# B4DJQ8 – Dipeptidyl peptidase 1, Homo sapiens

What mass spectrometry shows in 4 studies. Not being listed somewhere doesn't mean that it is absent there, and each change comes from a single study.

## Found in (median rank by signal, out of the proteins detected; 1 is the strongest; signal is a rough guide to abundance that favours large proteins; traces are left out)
• T2 cells — #960 of 4700 (1 study)
• AML cells — #3400 of 5700 (1 study)

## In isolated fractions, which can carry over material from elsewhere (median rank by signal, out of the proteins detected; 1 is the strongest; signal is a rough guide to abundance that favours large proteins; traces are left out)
• HPDE H6c7 cells, culture medium — #150 of 510 (1 study)

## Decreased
• day 12 of HC3X differentiation vs day 0 undifferentiated [human induced pluripotent stem cells undergoing hepatogenic differentiation]: 1.7x (n=4)
• day 20 of HC3X differentiation vs day 0 undifferentiated [human induced pluripotent stem cells undergoing hepatogenic differentiation]: 2.4x (n=4)